**Aminotransferase (Amuc_1771), Akkermansia muciniphila**

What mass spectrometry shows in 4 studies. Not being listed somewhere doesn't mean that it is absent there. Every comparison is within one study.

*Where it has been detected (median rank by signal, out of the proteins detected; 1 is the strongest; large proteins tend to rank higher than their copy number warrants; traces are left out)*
* cultured cells  rank 450 of 1100 (2 studies, 360 to 540)
* feces (Mus musculus with Bacteroides caecimuris with Akkermansia muciniphila)  rank 2500 of 3900 (1 study)

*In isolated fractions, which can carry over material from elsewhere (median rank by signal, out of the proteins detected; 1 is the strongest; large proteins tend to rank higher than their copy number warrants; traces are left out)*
* cultured cells, extracellular vesicles  rank 56 of 1200 (1 study)

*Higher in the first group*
* added Akkermansia muciniphila vs Bacteroides caecimuris alone, in control mice — feces of gnotobiotic mice colonized with Bacteroides caecimuris — quantified only in wild type, +Akkermansia (n=6)
* added Akkermansia muciniphila vs Bacteroides caecimuris alone, in Hsp60-deleted mice — feces of gnotobiotic mice colonized with Bacteroides caecimuris — quantified only in Hsp60 deletion, +Akkermansia (n=6)

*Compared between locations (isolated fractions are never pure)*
* extracellular vesicles vs EV-free supernatant — secreted fractions of Akkermansia muciniphila culture medium — 7.1x higher (n=3)